== Protein PLANT CADMIUM RESISTANCE 8 (PCR8) in Arabidopsis thaliana ==

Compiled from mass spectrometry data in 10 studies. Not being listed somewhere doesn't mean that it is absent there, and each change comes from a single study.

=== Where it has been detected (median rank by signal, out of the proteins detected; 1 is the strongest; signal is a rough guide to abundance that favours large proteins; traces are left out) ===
- root  rank 3000 of 7100 (4 studies, 1600 to 4700)
- whole plant  rank 3800 of 7500 (2 studies, 2900 to 4600)

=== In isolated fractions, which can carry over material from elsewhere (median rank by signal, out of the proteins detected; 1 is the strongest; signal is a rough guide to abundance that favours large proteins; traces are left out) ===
- root, plasma membrane  rank 570 of 4800 (1 study)

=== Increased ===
- whole seedlings of Arabidopsis thaliana Col-0 grown 3 days in the dark; 72 h white light vs 0 h (etiolated): 5.4× (n=3)
- whole seedlings of Arabidopsis thaliana Col-0 grown 3 days in the dark; 96 h white light vs 0 h (etiolated): 7.1× (n=3)

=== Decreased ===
- roots of Arabidopsis thaliana seedlings; G. diazotrophicus PAL5 volatiles (21 days) vs no volatiles: 1.9× (n=3)
- 8-day-old dark-grown seedlings of Arabidopsis thaliana; lon1-1 mutant vs wild type Col-0: 1.6× (n=3)